Title: Protein content of cultured mouse skeletal stem/progenitor cell bodies (1 to 490 of 8341)

Skeletal stem/progenitor cells isolated from mouse bone were expanded in culture. Migrating cells leave behind migrasomes, vesicle-like organelles that form on the retraction fibres trailing behind the cell. Here the material is the parental cell bodies that remained after the migrasomes were collected, which serve as the reference for what migrasomes selectively carry.

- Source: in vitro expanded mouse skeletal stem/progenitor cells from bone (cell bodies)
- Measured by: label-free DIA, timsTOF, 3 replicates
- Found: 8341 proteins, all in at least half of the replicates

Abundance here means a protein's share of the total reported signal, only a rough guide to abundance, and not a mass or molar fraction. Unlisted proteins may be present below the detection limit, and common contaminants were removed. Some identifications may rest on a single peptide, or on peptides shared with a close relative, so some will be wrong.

Pkm (Pyruvate kinase PKM): 1%; Vim (Vimentin): 0.86%; Prdx1 (Peroxiredoxin-1): 0.71%; Acta2 (Actin, aortic smooth muscle): 0.69%; H4c1 (Histone H4): 0.59%; Ifi204 (Interferon-activable protein 204): 0.55%; Hspa8 (Heat shock cognate 71 kDa protein): 0.54%; Msn (Moesin): 0.52%; Hsp90ab1 (Heat shock protein HSP 90-beta): 0.49%; Hspa5 (Endoplasmic reticulum chaperone BiP): 0.47%; Mdh2 (Malate dehydrogenase, mitochondrial): 0.46%; Myh9 (Myosin-9): 0.44%; Ywhab (14-3-3 protein beta/alpha): 0.43%; P4hb (Protein disulfide-isomerase): 0.41%; Aldoa (Fructose-bisphosphate aldolase A): 0.41%; Lgals1 (Galectin-1): 0.41%.
Eno1 (Alpha-enolase): 0.4%; H2bc7/H2bc3/H2bc12/… (Histone H2B type 1-F/J/L): 0.39%; Ldha (L-lactate dehydrogenase A chain): 0.38%; Myl6 (Myosin light polypeptide 6): 0.35%; Tuba1b (Tubulin alpha-1B chain): 0.35%; Rps8 (Small ribosomal subunit protein eS8): 0.34%; Txn (Thioredoxin): 0.34%; Lcp1 (Plastin-2): 0.33%; Cap1 (Adenylyl cyclase-associated protein 1): 0.33%; Anxa2 (Annexin A2): 0.32%; Actb (Actin, cytoplasmic 1): 0.32%; Eef1a1 (Elongation factor 1-alpha 1): 0.32%; H3c1 (Histone H3.1): 0.31%; Slc25a5 (ADP/ATP translocase 2): 0.31%; Atp5f1a (ATP synthase F(1) complex subunit alpha, mitochondrial): 0.31%; Actn1 (Alpha-actinin-1): 0.3%.
Ppia (Peptidyl-prolyl cis-trans isomerase A): 0.3%; Tpm1 (Tropomyosin alpha-1 chain): 0.3%; Gapdh (Glyceraldehyde-3-phosphate dehydrogenase): 0.29%; Tubb4b (Tubulin beta-4B chain): 0.29%; Hsp90b1 (Endoplasmin): 0.29%; Tagln (Transgelin): 0.28%; Eif4a1 (Eukaryotic initiation factor 4A-I): 0.28%; Ppib (Peptidyl-prolyl cis-trans isomerase B): 0.27%; Gsn (Gelsolin): 0.27%; Tpm3 (Tropomyosin alpha-3 chain): 0.26%; Ywhaz (14-3-3 protein zeta/delta): 0.26%; Myh10 (Myosin-10): 0.25%; H2ac4/H2ac6/H2ac7/… (Histone H2A type 1-B): 0.25%; S100a4 (Protein S100-A4): 0.25%; Rplp2 (Large ribosomal subunit protein P2): 0.24%; Anxa1 (Annexin A1): 0.23%.
Tpi1 (Triosephosphate isomerase): 0.23%; Rps6 (Small ribosomal subunit protein eS6): 0.23%; Actg1 (Actin, cytoplasmic 2): 0.23%; Rpl18a (Large ribosomal subunit protein eL20): 0.22%; Hspe1 (10 kDa heat shock protein, mitochondrial): 0.22%; Eef2 (Elongation factor 2): 0.22%; Prdx5 (Peroxiredoxin-5, mitochondrial): 0.22%; Cfl1 (Cofilin-1): 0.22%; Rack1 (Small ribosomal subunit protein RACK1): 0.22%; Rps3 (Small ribosomal subunit protein uS3): 0.22%; Rps18 (Small ribosomal subunit protein uS13): 0.21%; Rdx (Radixin): 0.21%; Tagln2 (Transgelin-2): 0.21%; Rtn4 (Reticulon-4): 0.21%; Tpm4 (Tropomyosin alpha-4 chain): 0.21%; S100a11 (Protein S100-A11): 0.21%.
Pfn1 (Profilin-1): 0.21%; Slc25a4 (ADP/ATP translocase 1): 0.2%; H1-3 (Histone H1.3): 0.2%; Rpn1 (Dolichyl-diphosphooligosaccharide--protein glycosyltransferase subunit 1): 0.2%; Anxa5 (Annexin A5): 0.2%; Vcl (Vinculin): 0.2%; Hspa9 (Stress-70 protein, mitochondrial): 0.19%; Arpc4 (Actin-related protein 2/3 complex subunit 4): 0.19%; Flna (Filamin-A): 0.19%; Ctsb (Cathepsin B): 0.19%; Eef1g (Elongation factor 1-gamma): 0.19%; Rps27a (Ubiquitin-ribosomal protein eS31 fusion protein): 0.19%; Tkt (Transketolase): 0.19%; Rps4x (Small ribosomal subunit protein eS4): 0.19%; Myl12b (Myosin regulatory light chain 12B): 0.18%; Pdia3 (Protein disulfide-isomerase A3): 0.18%.
Pdia4 (Protein disulfide-isomerase A4): 0.18%; Pgd (6-phosphogluconate dehydrogenase, decarboxylating): 0.18%; Ckap4 (Cytoskeleton-associated protein 4): 0.18%; Rpl12 (Large ribosomal subunit protein uL11): 0.18%; Rpl5 (Large ribosomal subunit protein uL18): 0.18%; Calr (Calreticulin): 0.18%; Rps9 (Small ribosomal subunit protein uS4): 0.17%; Tpm2 (Tropomyosin beta chain): 0.17%; Rpl11 (Large ribosomal subunit protein uL5): 0.17%; Ran (GTP-binding nuclear protein Ran): 0.17%; Rpl8 (Large ribosomal subunit protein uL2): 0.17%; Cotl1 (Coactosin-like protein): 0.17%; Rps11 (Small ribosomal subunit protein uS17): 0.17%; H2-D1 (H-2 class I histocompatibility antigen, D-B alpha chain): 0.16%; Ctsd (Cathepsin D): 0.16%; Cs (Citrate synthase, mitochondrial): 0.16%.
Hnrnpu (Heterogeneous nuclear ribonucleoprotein U): 0.16%; Rac1 (Ras-related C3 botulinum toxin substrate 1): 0.16%; Gpi (Glucose-6-phosphate isomerase): 0.16%; Tmsb4x (Thymosin beta-4): 0.16%; Akr1a1 (Aldo-keto reductase family 1 member A1): 0.16%; Pdia6 (Protein disulfide-isomerase A6): 0.16%; Rap1a (Ras-related protein Rap-1A): 0.16%; Ywhae (14-3-3 protein epsilon): 0.16%; Hsp90aa1 (Heat shock protein HSP 90-alpha): 0.16%; Cdc42 (Cell division control protein 42 homolog): 0.15%; Nme2 (Nucleoside diphosphate kinase B): 0.15%; Cox7c (Cytochrome c oxidase subunit 7C, mitochondrial): 0.15%; Rpl13 (Large ribosomal subunit protein eL13): 0.15%; Ddost (Dolichyl-diphosphooligosaccharide--protein glycosyltransferase 48 kDa subunit): 0.15%; Sec11a (Signal peptidase complex catalytic subunit SEC11A): 0.15%; Rps19 (Small ribosomal subunit protein eS19): 0.15%.
Rpl18 (Large ribosomal subunit protein eL18): 0.14%; Arf3/Arf1 (ADP-ribosylation factor 3): 0.14%; Aldh2 (Aldehyde dehydrogenase, mitochondrial): 0.14%; Anxa6 (Annexin A6): 0.14%; Rpl7a (Large ribosomal subunit protein eL8): 0.14%; Vdac2 (Non-selective voltage-gated ion channel VDAC2): 0.14%; Pgk1 (Phosphoglycerate kinase 1): 0.14%; Rpl10a (Large ribosomal subunit protein uL1): 0.14%; Mtdh (Protein LYRIC): 0.14%; Uba1 (Ubiquitin-like modifier-activating enzyme 1): 0.14%; Rps13 (Small ribosomal subunit protein uS15): 0.14%; Eftud2 (116 kDa U5 small nuclear ribonucleoprotein component): 0.14%; Cltc (Clathrin heavy chain 1): 0.14%; Actr3 (Actin-related protein 3): 0.14%; Lmna (Prelamin-A/C): 0.14%; Tmsb10 (Thymosin beta-10): 0.13%.
Mdh1 (Malate dehydrogenase, cytoplasmic): 0.13%; Rpl4 (Large ribosomal subunit protein uL4): 0.13%; Capzb (F-actin-capping protein subunit beta): 0.13%; Pcbp1 (Poly(rC)-binding protein 1): 0.13%; Tcp1 (T-complex protein 1 subunit alpha): 0.13%; Ckb (Creatine kinase B-type): 0.13%; Ywhag (14-3-3 protein gamma): 0.13%; Rps16 (Small ribosomal subunit protein uS9): 0.13%; Vdac3 (Non-selective voltage-gated ion channel VDAC3): 0.13%; Vcp (Transitional endoplasmic reticulum ATPase): 0.13%; Actbl2 (Beta-actin-like protein 2): 0.13%; Coro1a (Coronin-1A): 0.13%; Aptx (Aprataxin): 0.13%; Esd (S-formylglutathione hydrolase): 0.13%; Tln1 (Talin-1): 0.13%; Arhgdia (Rho GDP-dissociation inhibitor 1): 0.12%.
Rab7a (Ras-related protein Rab-7a): 0.12%; Aco2 (Aconitate hydratase, mitochondrial): 0.12%; Rpl35a (Large ribosomal subunit protein eL33): 0.12%; Ppp4r4 (Serine/threonine-protein phosphatase 4 regulatory subunit 4): 0.12%; Cndp2 (Cytosolic non-specific dipeptidase): 0.12%; Tubb5 (Tubulin beta-5 chain): 0.12%; Atp2a3 (Sarcoplasmic/endoplasmic reticulum calcium ATPase 3): 0.12%; Rpl6 (Large ribosomal subunit protein eL6): 0.12%; Actn4 (Alpha-actinin-4): 0.12%; Rpsa (Small ribosomal subunit protein uS2): 0.12%; Ywhah (14-3-3 protein eta): 0.12%; Idh1 (Isocitrate dehydrogenase [NADP] cytoplasmic): 0.12%; Ddx17 (Probable ATP-dependent RNA helicase DDX17): 0.12%; Psap (Prosaposin): 0.12%; Hspa1l (Heat shock 70 kDa protein 1-like): 0.12%; Eef1d (Elongation factor 1-delta): 0.12%.
Rpl7 (Large ribosomal subunit protein uL30): 0.12%; Lamp2 (Lysosome-associated membrane glycoprotein 2): 0.11%; Rcn3 (Reticulocalbin-3): 0.11%; Cd36 (Platelet glycoprotein 4): 0.11%; B2m (Beta-2-microglobulin): 0.11%; Pcm1 (Pericentriolar material 1 protein): 0.11%; Iqgap1 (Ras GTPase-activating-like protein IQGAP1): 0.11%; Pgam1 (Phosphoglycerate mutase 1): 0.11%; Plec (Plectin): 0.11%; Ncl (Nucleolin): 0.11%; Oat (Ornithine aminotransferase, mitochondrial): 0.11%; Cct3 (T-complex protein 1 subunit gamma): 0.11%; Shmt2 (Serine hydroxymethyltransferase, mitochondrial): 0.11%; Ctsz (Cathepsin Z): 0.11%; Gdi2 (Rab GDP dissociation inhibitor beta): 0.11%; Cox7a2 (Cytochrome c oxidase subunit 7A2, mitochondrial): 0.11%.
Rab5c (Ras-related protein Rab-5C): 0.11%; Myh11 (Myosin-11): 0.11%; Got2 (Aspartate aminotransferase, mitochondrial): 0.11%; Atp5me (ATP synthase F(0) complex subunit e, mitochondrial): 0.11%; Serpinh1 (Serpin H1): 0.11%; Rps26 (Small ribosomal subunit protein eS26): 0.11%; Rplp0 (Large ribosomal subunit protein uL10): 0.11%; Fabp5 (Fatty acid-binding protein 5): 0.11%; S100a6 (Protein S100-A6): 0.11%; Prdx2 (Peroxiredoxin-2): 0.11%; Anxa3 (Annexin A3): 0.1%; Cct8 (T-complex protein 1 subunit theta): 0.1%; Rpl27a (Large ribosomal subunit protein uL15): 0.1%; Rps12 (Small ribosomal subunit protein eS12): 0.1%; Capg (Macrophage-capping protein): 0.1%; P4ha2 (Prolyl 4-hydroxylase subunit alpha-2): 0.1%.
Atp5f1b (ATP synthase F(1) complex catalytic subunit beta, mitochondrial): 0.1%; Actr2 (Actin-related protein 2): 0.1%; Calu (Calumenin): 0.099%; Atp5f1c (ATP synthase F(1) complex subunit gamma, mitochondrial): 0.099%; Prdx6 (Peroxiredoxin-6): 0.098%; Sacm1l (Phosphatidylinositol-3-phosphatase SAC1): 0.098%; Fn1 (Fibronectin): 0.097%; Klf12 (Krueppel-like factor 12): 0.097%; Colgalt1 (Procollagen galactosyltransferase 1): 0.096%; Tpt1 (Translationally-controlled tumor protein): 0.096%; Stt3a (Dolichyl-diphosphooligosaccharide--protein glycosyltransferase subunit STT3A): 0.095%; Atp6v1b2 (V-type proton ATPase subunit B, brain isoform): 0.095%; Dpysl2 (Dihydropyrimidinase-related protein 2): 0.093%; Hspd1 (60 kDa heat shock protein, mitochondrial): 0.093%; Atp2a1 (Sarcoplasmic/endoplasmic reticulum calcium ATPase 1): 0.093%; Arpc2 (Actin-related protein 2/3 complex subunit 2): 0.093%.
Eloc (Elongin-C): 0.092%; Etfa (Electron transfer flavoprotein subunit alpha, mitochondrial): 0.092%; Phb1 (Prohibitin 1): 0.091%; Pdcd6ip (Programmed cell death 6-interacting protein): 0.091%; Fkbp10 (Peptidyl-prolyl cis-trans isomerase FKBP10): 0.091%; Uqcrc1 (Cytochrome b-c1 complex subunit 1, mitochondrial): 0.09%; H1-5 (Histone H1.5): 0.09%; Ywhaq (14-3-3 protein theta): 0.09%; Lyz2 (Lysozyme C-2): 0.089%; Rrbp1 (Ribosome-binding protein 1): 0.089%; G6pdx (Glucose-6-phosphate 1-dehydrogenase X): 0.088%; Cyb5a (Cytochrome b5): 0.088%; Coro1c (Coronin-1C): 0.088%; Rps20 (Small ribosomal subunit protein uS10): 0.088%; Csrp2 (Cysteine and glycine-rich protein 2): 0.087%; Pdlim5 (PDZ and LIM domain protein 5): 0.087%.
Hnrnpk (Heterogeneous nuclear ribonucleoprotein K): 0.086%; Prdx3 (Thioredoxin-dependent peroxide reductase, mitochondrial): 0.086%; Wdr1 (WD repeat-containing protein 1): 0.085%; Atp2a2 (Sarcoplasmic/endoplasmic reticulum calcium ATPase 2): 0.085%; Rps28 (Small ribosomal subunit protein eS28): 0.085%; Col1a1 (Collagen alpha-1(I) chain): 0.084%; Naca (Nascent polypeptide-associated complex subunit alpha, muscle-specific form): 0.084%; Cat (Catalase): 0.083%; Canx (Calnexin): 0.083%; Hnrnpa2b1 (Heterogeneous nuclear ribonucleoproteins A2/B1): 0.083%; Cnn3 (Calponin-3): 0.083%; Asah1 (Acid ceramidase): 0.082%; Rpl23a (Large ribosomal subunit protein uL23): 0.082%; Rtl5 (Retrotransposon Gag-like protein 5): 0.082%; Prkcsh (Glucosidase 2 subunit beta): 0.081%; Rpl10 (Large ribosomal subunit protein uL16): 0.081%.
Rps3a (Small ribosomal subunit protein eS1): 0.081%; Atp6v0d1 (V-type proton ATPase subunit d 1): 0.081%; Glrx (Glutaredoxin-1): 0.081%; Akr1b1 (Aldo-keto reductase family 1 member B1): 0.08%; Acp5 (Tartrate-resistant acid phosphatase type 5): 0.08%; Anxa7 (Annexin A7): 0.08%; Itga5 (Integrin alpha-5): 0.08%; Ifit1 (Antiviral innate immune response effector IFIT1): 0.08%; Rpl13a (Large ribosomal subunit protein uL13): 0.078%; Etfb (Electron transfer flavoprotein subunit beta): 0.078%; Acod1 (Cis-aconitate decarboxylase): 0.078%; Sod2 (Superoxide dismutase [Mn], mitochondrial): 0.077%; Dlat (Dihydrolipoyllysine-residue acetyltransferase component of pyruvate dehydrogenase complex, mitochondrial): 0.077%; Dpm3 (Dolichol-phosphate mannosyltransferase subunit 3): 0.076%; Pabpc1 (Polyadenylate-binding protein 1): 0.076%; Tcp11l2 (T-complex protein 11-like protein 2): 0.075%.
Sec61a2 (Protein transport protein Sec61 subunit alpha isoform 2): 0.075%; Dad1 (Dolichyl-diphosphooligosaccharide--protein glycosyltransferase subunit DAD1): 0.075%; Psme1 (Proteasome activator complex subunit 1): 0.075%; Mvp (Major vault protein): 0.074%; Akap12 (A-kinase anchor protein 12): 0.074%; Arpc3 (Actin-related protein 2/3 complex subunit 3): 0.074%; Cnn1 (Calponin-1): 0.074%; Cyb5r3 (NADH-cytochrome b5 reductase 3): 0.074%; Lmnb2 (Lamin-B2): 0.073%; Rtn3 (Reticulon-3): 0.073%; Copa (Coatomer subunit alpha): 0.073%; Kctd12 (BTB/POZ domain-containing protein KCTD12): 0.073%; Rpl23 (Large ribosomal subunit protein uL14): 0.073%; Clta (Clathrin light chain A): 0.072%; Cstb (Cystatin-B): 0.072%; Rps17 (Small ribosomal subunit protein eS17): 0.071%.
Sh3bgrl3 (SH3 domain-binding glutamic acid-rich-like protein 3): 0.071%; Clic1 (Chloride intracellular channel protein 1): 0.071%; Ephx1 (Epoxide hydrolase 1): 0.07%; Rpl14 (Large ribosomal subunit protein eL14): 0.07%; Por (NADPH--cytochrome P450 reductase): 0.07%; Cox6b1 (Cytochrome c oxidase subunit 6B1): 0.07%; Itgb2 (Integrin beta-2): 0.07%; Rhog (Rho-related GTP-binding protein RhoG): 0.07%; Fmnl2 (Formin-like protein 2): 0.07%; Txndc5 (Thioredoxin domain-containing protein 5): 0.069%; Rps14 (Small ribosomal subunit protein uS11): 0.069%; Galk1 (Galactokinase): 0.069%; Fscn1 (Fascin): 0.068%; Eppk1 (Epiplakin): 0.068%; Pnp (Purine nucleoside phosphorylase): 0.067%; Tgm2 (Protein-glutamine gamma-glutamyltransferase 2): 0.067%.
Ugt1a7 (UDP-glucuronosyltransferase 1A7): 0.067%; Rps5 (Small ribosomal subunit protein uS7): 0.067%; Rps7 (Small ribosomal subunit protein eS7): 0.067%; Mif (Macrophage migration inhibitory factor): 0.066%; Rab2a (Ras-related protein Rab-2A): 0.066%; Hnrnph1 (Heterogeneous nuclear ribonucleoprotein H): 0.066%; Cct4 (T-complex protein 1 subunit delta): 0.066%; Anp32a (Acidic leucine-rich nuclear phosphoprotein 32 family member A): 0.066%; Hadhb (Trifunctional enzyme subunit beta, mitochondrial): 0.066%; Pcbp2 (Poly(rC)-binding protein 2): 0.065%; Tor1aip1 (Torsin-1A-interacting protein 1): 0.065%; Phgdh (D-3-phosphoglycerate dehydrogenase): 0.065%; Ppic (Peptidyl-prolyl cis-trans isomerase C): 0.065%; Rps10 (Small ribosomal subunit protein eS10): 0.065%; Siglec1 (Sialoadhesin): 0.064%; Tmed9 (Transmembrane emp24 domain-containing protein 9): 0.064%.
H1-1 (Histone H1.1): 0.064%; Ddx3x (ATP-dependent RNA helicase DDX3X): 0.063%; Rab1a (Ras-related protein Rab-1A): 0.063%; Hdac7 (Histone deacetylase 7): 0.063%; Erp29 (Endoplasmic reticulum resident protein 29): 0.063%; Banf1 (Barrier-to-autointegration factor): 0.062%; Lman2 (Vesicular integral-membrane protein VIP36): 0.062%; Copb2 (Coatomer subunit beta'): 0.062%; Anxa4 (Annexin A4): 0.062%; Slc25a3 (Solute carrier family 25 member 3): 0.061%; Rpl27 (Large ribosomal subunit protein eL27): 0.061%; Rhoa (Transforming protein RhoA): 0.061%; Hyou1 (Hypoxia up-regulated protein 1): 0.061%; Sh3bgrl (Adapter Sh3bgrl): 0.061%; Dstn (Destrin): 0.061%; Atp6v1a (V-type proton ATPase catalytic subunit A): 0.061%.
Mrps5 (Small ribosomal subunit protein uS5m): 0.06%; Ehd4 (EH domain-containing protein 4): 0.06%; Rpl9 (Large ribosomal subunit protein uL6): 0.06%; Slc25a11 (Mitochondrial 2-oxoglutarate/malate carrier protein): 0.06%; Dync1h1 (Cytoplasmic dynein 1 heavy chain 1): 0.06%; Arpc1b (Actin-related protein 2/3 complex subunit 1B): 0.059%; Rpl32 (Large ribosomal subunit protein eL32): 0.059%; Thbs1 (Thrombospondin-1): 0.059%; H2-K1 (H-2 class I histocompatibility antigen, K-B alpha chain): 0.059%; Lrrc59 (Leucine-rich repeat-containing protein 59): 0.059%; Gnai2 (Guanine nucleotide-binding protein G(i) subunit alpha-2): 0.059%; Flnb (Filamin-B): 0.059%; Atp5mg (ATP synthase F(0) complex subunit g, mitochondrial): 0.059%; Rpl17 (Large ribosomal subunit protein uL22): 0.058%; Cnn2 (Calponin-2): 0.058%; Pld4 (5'-3' exonuclease PLD4): 0.058%.
Map3k19 (Mitogen-activated protein kinase kinase kinase 19): 0.058%; Cox5a (Cytochrome c oxidase subunit 5A, mitochondrial): 0.058%; Sgpl1 (Sphingosine-1-phosphate lyase 1): 0.057%; Stt3b (Dolichyl-diphosphooligosaccharide--protein glycosyltransferase subunit STT3B): 0.057%; Dnajb11 (DnaJ homolog subfamily B member 11): 0.057%; Vat1 (Synaptic vesicle membrane protein VAT-1 homolog): 0.057%; H1-4 (Histone H1.4): 0.056%; Snd1 (Staphylococcal nuclease domain-containing protein 1): 0.056%; Park7 (Parkinson disease protein 7 homolog): 0.056%; Csrp1 (Cysteine and glycine-rich protein 1): 0.056%; Ranbp1 (Ran-specific GTPase-activating protein): 0.056%; Plod3 (Multifunctional procollagen lysine hydroxylase and glycosyltransferase LH3): 0.056%; Hdlbp (Vigilin): 0.056%; Ganab (Neutral alpha-glucosidase AB): 0.056%; Map1a (Microtubule-associated protein 1A): 0.056%; Fcgr1 (High affinity immunoglobulin gamma Fc receptor I): 0.056%.
Dars1 (Aspartate--tRNA ligase, cytoplasmic): 0.055%; Rps2 (Small ribosomal subunit protein uS5): 0.055%; Ehd1 (EH domain-containing protein 1): 0.055%; Glud1 (Glutamate dehydrogenase 1, mitochondrial): 0.055%; Cpt2 (Carnitine O-palmitoyltransferase 2, mitochondrial): 0.055%; Ddah1 (N(G),N(G)-dimethylarginine dimethylaminohydrolase 1): 0.055%; Hprt1 (Hypoxanthine-guanine phosphoribosyltransferase): 0.055%; Slc3a2 (Amino acid transporter heavy chain SLC3A2): 0.055%; Palld (Palladin): 0.055%; H2az1/H2az2 (Histone H2A.Z): 0.055%; Lox (Protein-lysine 6-oxidase): 0.054%; Gstm1 (Glutathione S-transferase Mu 1): 0.054%; Gsto1 (Glutathione S-transferase omega-1): 0.054%; Psmd11 (26S proteasome non-ATPase regulatory subunit 11): 0.054%; Efhd2 (EF-hand domain-containing protein D2): 0.054%; Ipo5 (Importin-5): 0.053%.
Anxa11 (Annexin A11): 0.053%; Ostc (Oligosaccharyltransferase complex subunit OSTC): 0.053%; Pgm1 (Phosphoglucomutase-1): 0.053%; Col1a2 (Collagen alpha-2(I) chain): 0.052%; Hexa (Beta-hexosaminidase subunit alpha): 0.052%; Psme2 (Proteasome activator complex subunit 2): 0.052%; Npm1 (Nucleophosmin): 0.052%; Uqcrc2 (Cytochrome b-c1 complex subunit 2, mitochondrial): 0.052%; Rab11b (Ras-related protein Rab-11B): 0.052%; Atic (Bifunctional purine biosynthesis protein ATIC): 0.052%; Ppp2r1a (Serine/threonine-protein phosphatase 2A 65 kDa regulatory subunit A alpha isoform): 0.052%; Ube2d2 (Ubiquitin-conjugating enzyme E2 D2): 0.052%; Sptbn1 (Spectrin beta chain, non-erythrocytic 1): 0.052%; Cybb (NADPH oxidase 2): 0.051%; Ssr1 (Translocon-associated protein subunit alpha): 0.051%; Septin2 (Septin-2): 0.051%.
Ppp1cb (Serine/threonine-protein phosphatase PP1-beta catalytic subunit): 0.051%; Cct2 (T-complex protein 1 subunit beta): 0.051%; Ap1b1 (AP-1 complex subunit beta-1): 0.051%; Ogdh (2-oxoglutarate dehydrogenase complex component E1): 0.051%; Uqcrb (Cytochrome b-c1 complex subunit 7): 0.051%; Tmed5 (Transmembrane emp24 domain-containing protein 5): 0.051%; Pfkl (ATP-dependent 6-phosphofructokinase, liver type): 0.05%; Hnrnpd (Heterogeneous nuclear ribonucleoprotein D0): 0.05%; Bcap31 (B-cell receptor-associated protein 31): 0.05%; Ptma (Prothymosin alpha): 0.05%; Hgsnat (Heparan-alpha-glucosaminide N-acetyltransferase): 0.05%; Tardbp (TAR DNA-binding protein 43): 0.05%; Lamp1 (Lysosome-associated membrane glycoprotein 1): 0.05%; Atp1b3 (Sodium/potassium-transporting ATPase subunit beta-3): 0.05%; Acsl1 (Long-chain-fatty-acid--CoA ligase 1): 0.05%; Mtco2 (Cytochrome c oxidase subunit 2): 0.05%.
Elavl1 (ELAV-like protein 1): 0.05%; Rpl30 (Large ribosomal subunit protein eL30): 0.05%; Mrpl12 (Large ribosomal subunit protein bL12m): 0.05%; Nars1 (Asparagine--tRNA ligase, cytoplasmic): 0.049%; Prep (Prolyl endopeptidase): 0.049%; Jakmip3 (Janus kinase and microtubule-interacting protein 3): 0.049%; Stip1 (Stress-induced-phosphoprotein 1): 0.049%; Vwa5a (von Willebrand factor A domain-containing protein 5A): 0.049%; Gnb2 (Guanine nucleotide-binding protein G(I)/G(S)/G(T) subunit beta-2): 0.049%; Tnfaip8l3 (Tumor necrosis factor alpha-induced protein 8-like protein 3): 0.049%; Anp32b (Acidic leucine-rich nuclear phosphoprotein 32 family member B): 0.049%; Stom (Stomatin): 0.049%; Ap2m1 (AP-2 complex subunit mu): 0.049%; Fkbp1a (Peptidyl-prolyl cis-trans isomerase FKBP1A): 0.049%; Blvrb (Flavin reductase (NADPH)): 0.048%; Ap2a1 (AP-2 complex subunit alpha-1): 0.048%.
Hnrnpdl (Heterogeneous nuclear ribonucleoprotein D-like): 0.048%; Ugp2 (UTP--glucose-1-phosphate uridylyltransferase): 0.048%; Eif2s2 (Eukaryotic translation initiation factor 2 subunit 2): 0.048%; Manf (Mesencephalic astrocyte-derived neurotrophic factor): 0.048%; Stat1 (Signal transducer and activator of transcription 1): 0.048%; Hspa4 (Heat shock 70 kDa protein 4): 0.048%; Acot9 (Acyl-coenzyme A thioesterase 9, mitochondrial): 0.048%; Vdac1 (Non-selective voltage-gated ion channel VDAC1): 0.048%; Zmpste24 (CAAX prenyl protease 1 homolog): 0.048%; Bzw1 (eIF5-mimic protein 2): 0.048%; Nedd4 (E3 ubiquitin-protein ligase NEDD4): 0.048%; Rpl35 (Large ribosomal subunit protein uL29): 0.047%; Serpinb6 (Serpin B6): 0.047%; Ptprc (Receptor-type tyrosine-protein phosphatase C): 0.047%; Ptpn6 (Tyrosine-protein phosphatase non-receptor type 6): 0.047%; Acadm (Medium-chain specific acyl-CoA dehydrogenase, mitochondrial): 0.047%.
Srsf1 (Serine/arginine-rich splicing factor 1): 0.047%; Hexb (Beta-hexosaminidase subunit beta): 0.047%; Sdhb (Succinate dehydrogenase [ubiquinone] iron-sulfur subunit, mitochondrial): 0.047%; Cand1 (Cullin-associated NEDD8-dissociated protein 1): 0.047%; Ifitm3 (Interferon-induced transmembrane protein 3): 0.047%; Cnpy2 (Protein canopy homolog 2): 0.047%; Vps29 (Vacuolar protein sorting-associated protein 29): 0.047%; Uap1l1 (UDP-N-acetylhexosamine pyrophosphorylase-like protein 1): 0.047%; Grb2 (Growth factor receptor-bound protein 2): 0.046%; Hadha (Trifunctional enzyme subunit alpha, mitochondrial): 0.046%; Cox5b (Cytochrome c oxidase subunit 5B, mitochondrial): 0.046%; Lgmn (Legumain): 0.046%; Hspa1b (Heat shock 70 kDa protein 1B): 0.046%; Atp5po (ATP synthase peripheral stalk subunit OSCP, mitochondrial): 0.046%; Rpl36 (Large ribosomal subunit protein eL36): 0.046%; Atp5mf (ATP synthase F(0) complex subunit f, mitochondrial): 0.046%.
Uggt1 (UDP-glucose:glycoprotein glucosyltransferase 1): 0.046%; Pa2g4 (Proliferation-associated protein 2G4): 0.046%; Cox7b (Cytochrome c oxidase subunit 7B, mitochondrial): 0.046%; Itgam (Integrin alpha-M): 0.046%; Atp1a2 (Sodium/potassium-transporting ATPase subunit alpha-2): 0.046%; Copg1 (Coatomer subunit gamma-1): 0.045%; Reep5 (Receptor expression-enhancing protein 5): 0.045%; Eef1b (Elongation factor 1-beta): 0.045%; Cttnbp2nl (CTTNBP2 N-terminal-like protein): 0.045%; Idh3a (Isocitrate dehydrogenase [NAD] subunit alpha, mitochondrial): 0.045%; Erp44 (Endoplasmic reticulum resident protein 44): 0.045%; Dnttip2 (Deoxynucleotidyltransferase terminal-interacting protein 2): 0.045%; Tap1 (Antigen peptide transporter 1): 0.045%; Tuba4a (Tubulin alpha-4A chain): 0.045%; Cct6a (T-complex protein 1 subunit zeta): 0.045%; Ube2n (Ubiquitin-conjugating enzyme E2 N): 0.045%.
Hnrnpa3 (Heterogeneous nuclear ribonucleoprotein A3): 0.045%; Fkbp9 (Peptidyl-prolyl cis-trans isomerase FKBP9): 0.045%; Aldh1a2 (Retinal dehydrogenase 2): 0.045%; Rps15a (Small ribosomal subunit protein uS8): 0.044%; Thsd7a (Thrombospondin type-1 domain-containing protein 7A): 0.044%; Ube2v1 (Ubiquitin-conjugating enzyme E2 variant 1): 0.044%; Hnrnpa1 (Heterogeneous nuclear ribonucleoprotein A1): 0.044%; Rpl19 (Large ribosomal subunit protein eL19): 0.044%; Sdha (Succinate dehydrogenase [ubiquinone] flavoprotein subunit, mitochondrial): 0.044%; Capza1 (F-actin-capping protein subunit alpha-1): 0.044%; Rsu1 (Ras suppressor protein 1): 0.044%; Tfrc (Transferrin receptor protein 1): 0.044%; Lrpap1 (Alpha-2-macroglobulin receptor-associated protein): 0.044%; Septin9 (Septin-9): 0.044%; Septin11 (Septin-11): 0.043%; Ttc22 (Tetratricopeptide repeat protein 22): 0.043%.
Nucb1 (Nucleobindin-1): 0.043%; Set (Protein SET): 0.043%; Rab1b (Ras-related protein Rab-1B): 0.043%; Blvra (Biliverdin reductase A): 0.043%; Atp6v1g1 (V-type proton ATPase subunit G 1): 0.043%; Rnpep (Aminopeptidase B): 0.043%; Golga4 (Golgin subfamily A member 4): 0.043%; Rars1 (Arginine--tRNA ligase, cytoplasmic): 0.043%; Cox4i1 (Cytochrome c oxidase subunit 4 isoform 1, mitochondrial): 0.043%; Capn2 (Calpain-2 catalytic subunit): 0.042%.

The most abundant proteins are typical of cultured stromal cells: vimentin, moesin, myosin-9 and galectin-1, together with glycolytic enzymes such as pyruvate kinase, aldolase A, enolase and lactate dehydrogenase A, and chaperones such as HSC70, HSP90 and BiP. Smooth-muscle actin, transgelin and tropomyosins point to the myofibroblast-like state that mesenchymal progenitors often adopt in culture. Plastin-2 is mainly a leukocyte protein, so some haematopoietic cells such as macrophages may have been carried over from the bone-derived culture.